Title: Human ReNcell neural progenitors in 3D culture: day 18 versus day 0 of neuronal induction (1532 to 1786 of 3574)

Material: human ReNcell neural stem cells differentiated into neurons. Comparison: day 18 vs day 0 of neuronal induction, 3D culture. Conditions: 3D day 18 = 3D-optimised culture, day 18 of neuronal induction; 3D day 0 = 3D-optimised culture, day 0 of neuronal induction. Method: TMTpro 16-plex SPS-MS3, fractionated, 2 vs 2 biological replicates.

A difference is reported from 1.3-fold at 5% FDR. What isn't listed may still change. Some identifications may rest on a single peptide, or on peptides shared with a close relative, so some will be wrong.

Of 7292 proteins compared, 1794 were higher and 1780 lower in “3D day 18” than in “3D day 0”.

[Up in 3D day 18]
Gene	Name	Fold change	q
LNPK	Endoplasmic reticulum junction formation protein lunapark	1.8×	0.004
BBS10	BBSome complex assembly protein BBS10	1.8×	0.02
HACD2	Very-long-chain (3R)-3-hydroxyacyl-CoA dehydratase 2	1.8×	0.007
COASY	Bifunctional coenzyme A synthase	1.8×	0.007
MTHFD2L	Bifunctional methylenetetrahydrofolate dehydrogenase/cyclohydrolase 2, mitochondrial	1.8×	0.009
GSDME	Gasdermin-E	1.8×	0.003
PHGDH	D-3-phosphoglycerate dehydrogenase	1.8×	0.006
DNAJB4	DnaJ homolog subfamily B member 4	1.8×	0.004
ZDHHC4	Palmitoyltransferase ZDHHC4	1.8×	0.01
RENBP	N-acylglucosamine 2-epimerase	1.8×	0.01
IFIT3	Interferon-induced protein with tetratricopeptide repeats 3	1.8×	0.04
MAP2K6	Dual specificity mitogen-activated protein kinase kinase 6	1.8×	0.003
AGT	Angiotensinogen	1.8×	0.005
IKBKE	Inhibitor of nuclear factor kappa-B kinase subunit epsilon	1.8×	0.02
CAV2	Caveolin-2	1.8×	0.007
DTWD2	tRNA-uridine aminocarboxypropyltransferase 2	1.8×	0.003
CYBC1	Cytochrome b-245 chaperone 1	1.8×	0.004
VANGL1	Vang-like protein 1	1.8×	0.02
KCTD16	BTB/POZ domain-containing protein KCTD16	1.8×	0.02
MAP3K8	Mitogen-activated protein kinase kinase kinase 8	1.8×	0.01
TUBB2B	Tubulin beta-2B chain	1.8×	0.01
SETD1B	Histone-lysine N-methyltransferase SETD1B	1.8×	0.004
ELMO1	Engulfment and cell motility protein 1	1.8×	0.006
SCO1	Protein SCO1 homolog, mitochondrial	1.8×	0.009
WDR81	WD repeat-containing protein 81	1.8×	0.006
SUCLA2	Succinate--CoA ligase [ADP-forming] subunit beta, mitochondrial	1.8×	0.003
DEPTOR	DEP domain-containing mTOR-interacting protein	1.8×	0.01
IPO13	Importin-13	1.8×	0.01
GLUD2	Glutamate dehydrogenase 2, mitochondrial	1.8×	0.02
MYL2	Myosin regulatory light chain 2, ventricular/cardiac muscle isoform	1.8×	0.007
CDIPT	CDP-diacylglycerol--inositol 3-phosphatidyltransferase	1.8×	0.02
TMEM192	Transmembrane protein 192	1.8×	0.003
CFI	Complement factor I	1.8×	0.003
MRAS	Ras-related protein M-Ras	1.8×	0.01
MAN2C1	Alpha-mannosidase 2C1	1.8×	0.007
CCT6B	T-complex protein 1 subunit zeta-2	1.8×	0.03
EFR3B	Protein EFR3 homolog B	1.8×	0.03
AGPAT5	1-acyl-sn-glycerol-3-phosphate acyltransferase epsilon	1.8×	0.01
SEL1L	Protein sel-1 homolog 1	1.8×	0.003
NDUFAF6	NADH dehydrogenase (ubiquinone) complex I, assembly factor 6	1.8×	0.004
GANAB	Neutral alpha-glucosidase AB	1.8×	0.004
BBIP1	BBSome-interacting protein 1	1.8×	0.02
PALS1	Protein PALS1	1.8×	0.006
MEST	Mesoderm-specific transcript homolog protein	1.8×	0.004
SUFU	Suppressor of fused homolog	1.8×	0.01
ERLEC1	Endoplasmic reticulum lectin 1	1.8×	0.007
CRLS1	Cardiolipin synthase (CMP-forming)	1.8×	0.009
MAPK3	Mitogen-activated protein kinase 3	1.8×	0.009
STXBP3	Syntaxin-binding protein 3	1.8×	0.004
PFKL	ATP-dependent 6-phosphofructokinase, liver type	1.8×	0.003
COMMD2	COMM domain-containing protein 2	1.8×	0.004
TAP1	Antigen peptide transporter 1	1.8×	0.004
VPS35L	VPS35 endosomal protein-sorting factor-like	1.8×	0.004
LRRC8D	Volume-regulated anion channel subunit LRRC8D	1.8×	0.004
DNAJC10	DnaJ homolog subfamily C member 10	1.8×	0.004
MTOR	Serine/threonine-protein kinase mTOR	1.8×	0.003
TECPR1	Tectonin beta-propeller repeat-containing protein 1	1.8×	0.004
IMPACT	Protein IMPACT	1.8×	0.008
RGS20	Regulator of G-protein signaling 20	1.8×	0.006
DAAM1	Disheveled-associated activator of morphogenesis 1	1.8×	0.01
MTX3	Metaxin-3	1.8×	0.01
RAB2A	Ras-related protein Rab-2A	1.8×	0.003
EXOC5	Exocyst complex component 5	1.8×	0.003
IQSEC1	IQ motif and SEC7 domain-containing protein 1	1.8×	0.007
VWA1	von Willebrand factor A domain-containing protein 1	1.8×	0.005
PRKAG1	5'-AMP-activated protein kinase subunit gamma-1	1.8×	0.004
ALG12	Dol-P-Man:Man(7)GlcNAc(2)-PP-Dol alpha-1,6-mannosyltransferase	1.8×	0.004
GPX1	Glutathione peroxidase 1	1.8×	0.004
PURA	Transcriptional activator protein Pur-alpha	1.8×	0.005
SNX30	Sorting nexin-30	1.8×	0.01
GFAP	Glial fibrillary acidic protein	1.8×	0.009
FARP1	FERM, ARHGEF and pleckstrin domain-containing protein 1	1.8×	0.005
RAB29	Ras-related protein Rab-7L1	1.8×	0.005
TBC1D24	TBC1 domain family member 24	1.8×	0.004
RAB6C	Ras-related protein Rab-6C	1.8×	0.03
EPHB2	Ephrin type-B receptor 2	1.8×	0.004
DHRSX	Polyprenol dehydrogenase	1.8×	0.01
ATP2B1	Plasma membrane calcium-transporting ATPase 1	1.8×	0.003
ARL6IP1	ADP-ribosylation factor-like protein 6-interacting protein 1	1.8×	0.003
SYTL2	Synaptotagmin-like protein 2	1.8×	0.004
GPC1	Glypican-1	1.8×	0.01
RNF170	E3 ubiquitin-protein ligase RNF170	1.8×	0.01
HSD17B8	(3R)-3-hydroxyacyl-CoA dehydrogenase	1.8×	0.006
LMCD1	LIM and cysteine-rich domains protein 1	1.8×	0.004
STAT1	Signal transducer and activator of transcription 1-alpha/beta	1.8×	0.004
POSTN	Periostin	1.8×	0.04
SEPTIN5	Septin-5	1.7×	0.01
DZIP3	E3 ubiquitin-protein ligase DZIP3	1.7×	0.02
SEPTIN8	Septin-8	1.7×	0.006
TAP2	Antigen peptide transporter 2	1.7×	0.01
ACADVL	Very long-chain specific acyl-CoA dehydrogenase, mitochondrial	1.7×	0.005
IBA57	Iron-sulfur cluster assembly factor IBA57, mitochondrial	1.7×	0.005
PLCB1	1-phosphatidylinositol 4,5-bisphosphate phosphodiesterase beta-1	1.7×	0.007
B3GLCT	Beta-1,3-glucosyltransferase	1.7×	0.004
CXXC1	CXXC-type zinc finger protein 1	1.7×	0.02
SEC11C	Signal peptidase complex catalytic subunit SEC11C	1.7×	0.007
NEK11	Serine/threonine-protein kinase Nek11	1.7×	0.02
MBOAT7	Membrane-bound acylglycerophosphatidylinositol O-acyltransferase MBOAT7	1.7×	0.005
MACROH2A2	Core histone macro-H2A.2	1.7×	0.003
SRSF12	Serine/arginine-rich splicing factor 12	1.7×	0.004
CRAT	Carnitine O-acetyltransferase	1.7×	0.005
TUBB2A	Tubulin beta-2A chain	1.7×	0.003
ABHD12	Lysophosphatidylserine lipase ABHD12	1.7×	0.004
RUSF1	RUS family member 1	1.7×	0.005
MINDY2	Ubiquitin carboxyl-terminal hydrolase MINDY-2	1.7×	0.004
CANX	Calnexin	1.7×	0.005
UAP1L1	UDP-N-acetylhexosamine pyrophosphorylase-like protein 1	1.7×	0.005
SDSL	Serine dehydratase-like	1.7×	0.005
PITPNC1	Cytoplasmic phosphatidylinositol transfer protein 1	1.7×	0.006
SAR1B	Small COPII coat GTPase SAR1B	1.7×	0.02
NME3	Nucleoside diphosphate kinase 3	1.7×	0.02
LMF2	Lipase maturation factor 2	1.7×	0.01
PYROXD2	Pyridine nucleotide-disulfide oxidoreductase domain-containing protein 2	1.7×	0.004
ABCD3	ATP-binding cassette sub-family D member 3	1.7×	0.004
VANGL2	Vang-like protein 2	1.7×	0.004
TOLLIP	Toll-interacting protein	1.7×	0.03
PTPMT1	Phosphatidylglycerophosphatase and protein-tyrosine phosphatase 1	1.7×	0.004
SLIT2	Slit homolog 2 protein	1.7×	0.007
ACVR1B	Activin receptor type-1B	1.7×	0.01
APPL2	DCC-interacting protein 13-beta	1.7×	0.004
LAMP1	Lysosome-associated membrane glycoprotein 1	1.7×	0.004
AFG1L	AFG1-like ATPase	1.7×	0.005
ANKRD16	Ankyrin repeat domain-containing protein 16	1.7×	0.02
ERBB4	Receptor tyrosine-protein kinase erbB-4	1.7×	0.02
TM2D1	TM2 domain-containing protein 1	1.7×	0.03
SMURF2	E3 ubiquitin-protein ligase SMURF2	1.7×	0.004
VPS26C	Vacuolar protein sorting-associated protein 26C	1.7×	0.006

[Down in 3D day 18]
Symbol	Name	Fold change	q
MIS12	Protein MIS12 homolog	1.8×	0.009
TCEA1	Transcription elongation factor A protein 1	1.8×	0.04
UBE2S	Ubiquitin-conjugating enzyme E2 S	1.8×	0.003
TERF2	Telomeric repeat-binding factor 2	1.8×	0.006
NDUFV3	NADH dehydrogenase [ubiquinone] flavoprotein 3, mitochondrial	1.8×	0.007
MTREX	Exosome RNA helicase MTR4	1.8×	0.004
THOP1	Thimet oligopeptidase	1.8×	0.007
TTC19	Tetratricopeptide repeat protein 19, mitochondrial	1.8×	0.01
COPE	Coatomer subunit epsilon	1.8×	0.004
ZC3H13	Zinc finger CCCH domain-containing protein 13	1.8×	0.007
UBA2	SUMO-activating enzyme subunit 2	1.8×	0.003
STX6	Syntaxin-6	1.8×	0.02
BACC1	BPTF-associated chromatin complex component 1	1.8×	0.01
CDKN2A	Cyclin-dependent kinase inhibitor 2A	1.8×	0.005
REPIN1	DNA-binding protein REPIN1	1.8×	0.004
AGAP1	Arf-GAP with GTPase, ANK repeat and PH domain-containing protein 1	1.8×	0.02
RIOX2	Ribosomal oxygenase 2	1.8×	0.004
PCF11	Pre-mRNA cleavage complex 2 protein Pcf11	1.8×	0.01
DNTTIP2	Deoxynucleotidyltransferase terminal-interacting protein 2	1.8×	0.003
SELENOH	Selenoprotein H	1.8×	0.009
NHEJ1	Non-homologous end-joining factor 1	1.8×	0.03
BYSL	Bystin	1.8×	0.005
SNAPC5	snRNA-activating protein complex subunit 5	1.8×	0.02
HMGXB4	HMG domain-containing protein 4	1.8×	0.04
NHP2	H/ACA ribonucleoprotein complex subunit 2	1.8×	0.005
SYNGR2	Synaptogyrin-2	1.8×	0.005
RNF214	RING finger protein 214	1.8×	0.005
NEDD8	Ubiquitin-like protein NEDD8	1.8×	0.006
HELZ2	3'-5' exoribonuclease HELZ2	1.8×	0.03
MIX23	Protein MIX23	1.8×	0.005
PHF3	PHD finger protein 3	1.8×	0.01
ANXA1	Annexin A1	1.8×	0.004
PAPSS2	Bifunctional 3'-phosphoadenosine 5'-phosphosulfate synthase 2	1.8×	0.005
RBBP6	E3 ubiquitin-protein ligase RBBP6	1.8×	0.006
NHSL1	NHS-like protein 1	1.8×	0.008
PA2G4	Proliferation-associated protein 2G4	1.8×	0.003
NPM1	Nucleophosmin	1.8×	0.009
ZBTB10	Zinc finger and BTB domain-containing protein 10	1.8×	0.005
OGFOD1	Prolyl 3-hydroxylase OGFOD1	1.8×	0.004
MRPL50	Large ribosomal subunit protein mL50	1.8×	0.03
LDHB	L-lactate dehydrogenase B chain	1.8×	0.006
DIDO1	Death-inducer obliterator 1	1.8×	0.003
ATOX1	Copper transport protein ATOX1	1.8×	0.004
IPO5	Importin-5	1.8×	0.006
STAU1	Double-stranded RNA-binding protein Staufen homolog 1	1.8×	0.005
RBFOX2	RNA binding protein fox-1 homolog 2	1.8×	0.01
PYGO2	Pygopus homolog 2	1.8×	0.006
UBE2W	Ubiquitin-conjugating enzyme E2 W	1.8×	0.003
PPME1	Protein phosphatase methylesterase 1	1.8×	0.004
CMC1	COX assembly mitochondrial protein homolog	1.8×	0.006
RBM5	RNA-binding protein 5	1.8×	0.006
SFSWAP	Splicing factor, suppressor of white-apricot homolog	1.8×	0.01
TRIP6	Thyroid receptor-interacting protein 6	1.8×	0.006
FANCD2	Fanconi anemia group D2 protein	1.8×	0.009
SCLY	Selenocysteine lyase	1.7×	0.009
DNMT1	DNA (cytosine-5)-methyltransferase 1	1.7×	0.004
SEC16A	Protein transport protein Sec16A	1.7×	0.005
ASF1A	Histone chaperone ASF1A	1.7×	0.01
SF3B6	Splicing factor 3B subunit 6	1.7×	0.01
CBFB	Core-binding factor subunit beta	1.7×	0.003
FKBP3	Peptidyl-prolyl cis-trans isomerase FKBP3	1.7×	0.003
SDK2	Protein sidekick-2	1.7×	0.04
ANKRD11	Ankyrin repeat domain-containing protein 11	1.7×	0.008
DHFR	Dihydrofolate reductase	1.7×	0.02
NOA1	Nitric oxide-associated protein 1	1.7×	0.009
RPS10	Small ribosomal subunit protein eS10	1.7×	0.005
PLIN2	Perilipin-2	1.7×	0.02
PPIH	Peptidyl-prolyl cis-trans isomerase H	1.7×	0.009
DDI2	Protein DDI1 homolog 2	1.7×	0.004
EEF2K	Eukaryotic elongation factor 2 kinase	1.7×	0.04
RRM1	Ribonucleoside-diphosphate reductase large subunit	1.7×	0.02
MTSS2	Protein MTSS 2	1.7×	0.005
RPA3	Replication protein A 14 kDa subunit	1.7×	0.009
CA12	Carbonic anhydrase 12	1.7×	0.02
AP1S1	AP-1 complex subunit sigma-1A	1.7×	0.007
CCDC85B	Coiled-coil domain-containing protein 85B	1.7×	0.02
XRN2	5'-3' exoribonuclease 2	1.7×	0.008
NUFIP1	FMR1-interacting protein NUFIP1	1.7×	0.009
RFXAP	Regulatory factor X-associated protein	1.7×	0.01
NCOA7	Nuclear receptor coactivator 7	1.7×	0.01
DENND11	DENN domain-containing protein 11	1.7×	0.006
KPNA2	Importin subunit alpha-1	1.7×	0.007
ESF1	ESF1 homolog	1.7×	0.003
CHORDC1	Cysteine and histidine-rich domain-containing protein 1	1.7×	0.004
LUC7L	Putative RNA-binding protein Luc7-like 1	1.7×	0.01
RBM17	Splicing factor 45	1.7×	0.006
NAA30	N-alpha-acetyltransferase 30	1.7×	0.01
FAM76A	Protein FAM76A	1.7×	0.04
FABP7	Fatty acid-binding protein, brain	1.7×	0.01
SHMT1	Serine hydroxymethyltransferase, cytosolic	1.7×	0.01
COX6C	Cytochrome c oxidase subunit 6C	1.7×	0.004
RPP30	Ribonuclease P protein subunit p30	1.7×	0.006
METTL5	rRNA N(6)-adenosine-methyltransferase METTL5	1.7×	0.01
UBE2N	Ubiquitin-conjugating enzyme E2 N	1.7×	0.008
ING5	Inhibitor of growth protein 5	1.7×	0.01
PABPC1	Polyadenylate-binding protein 1	1.7×	0.005
FKBP4	Peptidyl-prolyl cis-trans isomerase FKBP4	1.7×	0.004
SOX21	Transcription factor SOX-21	1.7×	0.01
ZSCAN26	Zinc finger and SCAN domain-containing protein 26	1.7×	0.01
PMF1	Polyamine-modulated factor 1	1.7×	0.02
CLNS1A	Methylosome subunit pICln	1.7×	0.03
BTF3L4	Transcription factor BTF3 homolog 4	1.7×	0.006
ZNF8	Zinc finger protein 8	1.7×	0.004
CAPZA1	F-actin-capping protein subunit alpha-1	1.7×	0.007
DOT1L	Histone-lysine N-methyltransferase, H3 lysine-79 specific	1.7×	0.03
NDUFA2	NADH dehydrogenase [ubiquinone] 1 alpha subcomplex subunit 2	1.7×	0.005
PEAK1	Inactive tyrosine-protein kinase PEAK1	1.7×	0.01
GPR158	Metabotropic glycine receptor	1.7×	0.004
SOX5	Transcription factor SOX-5	1.7×	0.01
WDR74	WD repeat-containing protein 74	1.7×	0.004
TIMM17A	Mitochondrial import inner membrane translocase subunit Tim17-A	1.7×	0.009
MBD2	Methyl-CpG-binding domain protein 2	1.7×	0.005
SPIN1	Spindlin-1	1.7×	0.02
SRP14	Signal recognition particle 14 kDa protein	1.7×	0.008
RIF1	Telomere-associated protein RIF1	1.7×	0.006
ACLY	ATP-citrate synthase	1.7×	0.004
ARFGAP3	ADP-ribosylation factor GTPase-activating protein 3	1.7×	0.004
PPM1F	Protein phosphatase 1F	1.7×	0.007
WDR12	Ribosome biogenesis protein WDR12	1.7×	0.004
TXNRD1	Thioredoxin reductase 1, cytoplasmic	1.7×	0.007
NCAPG	Condensin complex subunit 3	1.7×	0.006
HDAC4	Histone deacetylase 4	1.7×	0.007
SBNO1	Protein strawberry notch homolog 1	1.7×	0.005
TLE4	Transducin-like enhancer protein 4	1.7×	0.004
NCAPD2	Condensin complex subunit 1	1.7×	0.005
MRPL42	Large ribosomal subunit protein mL42	1.7×	0.004
B4GALT1	Beta-1,4-galactosyltransferase 1	1.7×	0.005
PTK2	Focal adhesion kinase 1	1.7×	0.003